**Tyrosine--tRNA ligase (YARS1) in Bos taurus**

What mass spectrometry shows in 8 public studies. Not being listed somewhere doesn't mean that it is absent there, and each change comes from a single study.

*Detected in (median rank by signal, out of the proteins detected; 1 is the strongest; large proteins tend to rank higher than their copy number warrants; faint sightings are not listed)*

testis [no. 480 of 4400 (1 study)]
submandibular gland [no. 500 of 3100 (1 study)]
granulosa cells [no. 590 of 4100 (1 study)]
blastocyst [no. 670 of 2200 (2 studies, 630 to 700)]
myoblasts [no. 1400 of 4800 (1 study)]
cumulus cells [no. 1300 of 2100 (1 study)]

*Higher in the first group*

blastocyst vs 8-12 cell stage — pools of 4 in vivo-developed embryos from Holstein donor cows — 7.6-fold (n=4)